CELE_F17B5.1 (protein-disulfide reductase), Caenorhabditis elegans [O45373]

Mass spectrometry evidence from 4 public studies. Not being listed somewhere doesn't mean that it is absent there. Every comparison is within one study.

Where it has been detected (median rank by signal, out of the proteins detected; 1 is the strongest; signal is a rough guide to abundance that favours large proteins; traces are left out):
larva	rank 1400 of 3300 (1 study)

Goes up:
L3 larvae (exiting dauer) vs dauer larvae [whole daf-2(e1370) mutant Caenorhabditis elegans larvae]: 19-fold (n=3)

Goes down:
day 6 vs day 0, wild type [insoluble protein aggregates from Caenorhabditis elegans]: quantified only in wt D0 (n=3)
day 5 vs day 1 of adulthood, wild type [whole adult C. elegans worms]: 2.2-fold (n=4)
daf-2(e1370) vs wild type, both at day 15 of adulthood [whole adult C. elegans worms]: 6.4-fold (n=4)

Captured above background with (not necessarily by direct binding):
Sip1 pull-down vs pre-immune serum control, at 20 °C [antiserum co-immunoprecipitations from lysate of mixed-stage Caenorhabditis elegans worms]: 2.3-fold (n=3)